## Salmo salar APOH, Beta-2-glycoprotein 1

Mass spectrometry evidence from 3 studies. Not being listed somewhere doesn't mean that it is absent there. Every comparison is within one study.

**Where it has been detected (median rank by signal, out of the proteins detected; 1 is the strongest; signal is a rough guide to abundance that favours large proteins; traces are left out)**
  blood plasma: rank 110 of 370 (1 study)
  blood serum: rank 120 of 440 (1 study)
  pituitary gland: rank 1800 of 9400 (1 study)
  medulla oblongata: rank 4200 of 9100 (1 study)
  optic tectum: rank 5700 of 9400 (1 study)
  telencephalon: rank 6100 of 9700 (1 study)
  cerebellum: rank 6500 of 9300 (1 study)